**LOC107050990 Uncharacterized protein in Gallus gallus**

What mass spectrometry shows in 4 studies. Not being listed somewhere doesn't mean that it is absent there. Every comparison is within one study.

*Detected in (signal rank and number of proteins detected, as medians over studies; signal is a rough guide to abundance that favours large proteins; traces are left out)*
breast muscle — rank 720 of 1300 (1 study)
bursa of Fabricius (Gallus gallus with Reticuloendotheliosis virus) — rank 1600 of 5600 (1 study)
chondrogenic micromass culture — rank 2800 of 5900 (1 study)

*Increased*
chondrogenic micromass cultures from chicken embryonic limb bud chondroprogenitor cells | day 15 vs day 1 of chondrogenic culture | 5× (n=3)

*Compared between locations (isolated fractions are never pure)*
Gallus gallus embryo cells | migrasomes (collagen) vs cell body | 2.9× lower (n=3)
Gallus gallus embryo cells | migrasomes (trypsin) vs cell body | 2.7× lower (n=2)